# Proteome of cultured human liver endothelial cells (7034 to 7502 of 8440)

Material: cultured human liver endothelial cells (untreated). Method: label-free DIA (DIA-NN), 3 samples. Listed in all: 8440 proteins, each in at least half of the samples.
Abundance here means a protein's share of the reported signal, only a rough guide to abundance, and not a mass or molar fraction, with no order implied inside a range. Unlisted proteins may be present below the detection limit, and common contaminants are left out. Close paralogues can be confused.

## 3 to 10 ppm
  ABCC10
  ACAD10
  ACTMAP
  AIF1L
  AMMECR1L
  ATXN1
  ATXN1L
  AUH
  BAP1
  BRD9
  C2orf69
  CA4
  CACNB3
  CAMK4
  CBFA2T2
  CCDC117
  CCDC59
  CCNL1
  CDCP1
  CENPA
  CEP250
  CFLAR
  CIP2A
  CKS2
  CNN1
  CSGALNACT2
  CYB561
  CYB5D2
  CYB5R4
  CYTL1
  DCUN1D4
  DMXL2
  DNAAF2
  DNAJC14
  DPYD
  DUSP14
  EHBP1L1
  EIF4E3
  EMSY
  ENTPD6
  EXD3
  FAM3A
  FBXL7
  FOXC1
  FOXJ3
  GANC
  GDPGP1
  GGT1
  GINS2
  GPATCH11
  GPN3
  GPRASP2
  GTPBP3
  HAUS1
  HMCES
  IFIT3
  IFT20
  IFT74
  IFT81
  IGFBP3
  IL13RA1
  INO80
  IQGAP3
  KDM4A
  KDM5A
  KDM6A
  KIAA0930
  KLHL20
  KMT2A
  KNOP1
  LATS1
  LEPR
  LMBRD1
  LTBR
  LZTS2
  MAP2K5
  METTL5
  MKNK2
  MSL3
  MTFR1
  MYO9A
  NATD1
  NBEA
  NIPA1
  PAFAH2
  PCMTD2
  PDE5A
  PEX10
  PEX6
  PHC3
  PHLDA3
  POLD4
  POLE4
  PRIM1
  PRMT2
  PSEN2
  PTS
  PYGO2
  RBIS
  REPIN1
  RFX5
  RIOX2
  RMDN2
  RNASEH2B
  RND3
  RNF5
  RSRC1
  RXRB
  SAV1
  SCAP
  SDC2
  SETD1B
  SH3BP5
  SLC19A1
  SLC20A1
  SLC30A3
  SLC66A2
  SLIT2
  SNX21
  ST6GALNAC4
  STC2
  STK32C
  TADA1
  TAPT1
  TEAD4
  TEFM
  TFPT
  THBS3
  TLR4
  TMEM106A
  TMEM115
  TMEM127
  TNFAIP8
  TNRC6C
  TRAK2
  TRANK1
  TRIM59
  TRMT11
  TSPAN5
  UPRT
  WDR89
  ZDHHC24
  ZNF384
  ZNF592
  ZNF787
  ZNRF2

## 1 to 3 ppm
  ABHD13
  ACTR3B
  ADAM19
  ADAM23
  ADCY4
  ADGRG1
  AFF1
  AFMID
  AIFM2
  ALG10/ALG10B
  ALKBH8
  AMBRA1
  AMIGO2
  AMPD3
  ANAPC10
  ANKRD12
  ANKRD44
  APC
  APEX2
  ARL4A
  ARL5A
  ARMC5
  ATG14
  ATP9B
  BACH1
  BAIAP2L2
  BBS9
  BEND3
  BLOC1S6
  BLTP3A
  BRD7
  BTBD10
  C1QTNF6
  C1RL
  C2CD2L
  CABIN1
  CASC3
  CBX8
  CCDC149
  CCDC174
  CCSER2
  CD38
  CDK10
  CDK2AP1
  CDR2
  CEBPB
  CEBPD
  CENATAC
  CERS1
  CHAF1B
  CHFR
  CHST7
  CLCN6
  CLSTN3
  CMTR2
  COL4A5
  COP1
  COQ7
  CPEB2
  CSF1
  CTNNAL1
  CUEDC1
  CUL9
  CYB5R2
  CYTH3
  DCP2
  DDX55
  DENND1A
  DEPDC5
  DGKH
  DIXDC1
  DLL4
  DNAJA4
  DNAJB5
  DNAJB9
  DNAJC25
  DPH2
  DROSHA
  DSE
  DSN1
  DUS1L
  DUSP6
  DVL1
  ENC1
  ENTR1
  ERBB2
  ESS2
  FAM111A
  FAM222B
  FAM83D
  FASTKD1
  FBXL15
  FBXL6
  FBXW11
  FGD6
  FGFR1
  FGFR1OP2
  FOXC2
  GAB1
  GINS1
  GINS3
  GINS4
  GLRX2
  GNPTAB
  GNPTG
  GPATCH4
  GRK6
  GTF2A2
  GTF3C6
  GTPBP8
  HAUS3
  HAUS7
  HAUS8
  HEATR6
  HHEX
  HIC1
  HOXB4
  HPS3
  HPS5
  IBTK
  ICA1
  IDNK
  IFIH1
  IFT172
  IQCJ-SCHIP1/SCHIP1
  IRF2
  IRF9
  JMJD1C
  JMJD7
  KAT2A
  KAT8
  KBTBD4
  KCTD1
  KCTD15
  KDM8
  KIF16B
  KIF21A
  KIF2C
  KIF4A
  KLF16
  KLF3
  KLHL36
  KLHL6
  KLHL7
  LAMB3
  LARP6
  LENG1
  LENG9
  LIAS
  LIN54
  LIN9
  LMBR1
  LOXL1
  LRP5
  MAP4K3
  MARCHF6
  MARCHF7
  MBD4
  MBIP
  MBTPS1
  MED7
  METTL17
  METTL21A
  METTL2A
  MEX3A
  MIGA2
  MITD1
  MME
  MPLKIP
  MSL2
  NAA80
  NACAD
  NACC2
  NCAPH2
  NCBP2AS2
  NEK1
  NEURL4
  NFIX
  NLRP2
  NOCT
  NOL12
  NOSTRIN
  NSD3
  NSL1
  NSMCE1
  NSMCE2
  NSRP1
  NSUN6
  NUAK1
  NUDT11
  OPHN1
  OPLAH
  ORAI1
  OSBP2
  OSCP1
  OSGEPL1
  PAK1
  PAPOLG
  PATZ1
  PAXIP1
  PCDHB15
  PDE4A/PDE4B/PDE4D
  PDSS1
  PEX12
  PHF20L1
  PHF8
  PHKA1
  PIGH
  PIK3CD
  PIK3CG
  PINX1
  PLA2R1
  PLAAT3
  PLCL2
  PLEKHA8
  PMM1
  POMT2
  POT1
  PPP1R3E
  PPP2R3A
  PRDM10
  PRIM2
  RAB3C
  RAB3IL1
  RAD9A
  RBL2
  RBM23
  RCCD1
  RECQL5
  RGCC
  RGPD1/RGPD2
  RNASEH1
  RNASEL
  RNF10
  RNF220
  RNF34
  RNFT1
  RNPC3
  ROGDI
  RP9
  RPUSD4
  RUSC1
  RYBP
  SAP30
  SAYSD1
  SCARF2
  SDC1
  SDCBP2
  SEMA3F
  SFT2D2
  SGK3
  SH3BP2
  SHB
  SIK2
  SLC25A40
  SLC39A1
  SLU7
  SMPDL3A
  SORBS1
  SOX17
  SP110
  SPATA18
  SPATA2L
  SPC24
  SPON1
  SRSF8
  SSBP4
  STARD4
  STIM2
  STYX
  SUDS3
  SUPT20H
  SURF2
  SYNGR1
  SYT11
  TBC1D1
  TBC1D16
  TCEAL9
  TCF3
  TCP11L2
  TCTN1
  TEAD1
  TENT2
  TEPSIN
  TGS1
  TIMM17A
  TIMMDC1
  TLK2
  TLL1
  TMCC1
  TNFRSF6B
  TNFSF10
  TPCN1
  TRIM41
  TSEN2
  TTC33
  TTC39B
  TXNL4B
  UBE2C
  UBE2E2
  UBL3
  UBXN2A
  UCK1
  ULBP3
  UNK
  UNKL
  USP20
  USP36
  USP38
  UTP23
  VAMP4
  VGLL4
  VPS13B
  VRK3
  WDR41
  WDR83
  ZCCHC2
  ZFAND3
  ZFPM1
  ZHX2
  ZNF24
  ZNF280C
  ZNF768